## Trypanosoma brucei kinesin, putative (Tb927.9.15470)

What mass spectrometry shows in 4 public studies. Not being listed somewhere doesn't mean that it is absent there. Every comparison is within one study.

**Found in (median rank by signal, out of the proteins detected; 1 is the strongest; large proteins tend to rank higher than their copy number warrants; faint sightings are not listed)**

  cultured cells — rank 1200 of 3700 (3 studies, 600 to 1900)
  bloodstream form — rank 2400 of 3900 (1 study)

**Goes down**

  TbPH1/TbKifX2A RNAi induced 3 days vs non-induced — Trypanosoma brucei TbPH1/TbKifX2A RNAi cells — 12x (n=3)
  TbPH1/TbKifX2A RNAi induced 5 days vs non-induced — Trypanosoma brucei TbPH1/TbKifX2A RNAi cells — 14x (n=3)

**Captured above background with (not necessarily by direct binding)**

  TbPH1-BioID pull-down vs wild-type control pull-down — procyclic-form Trypanosoma brucei cells — 910x (n=3)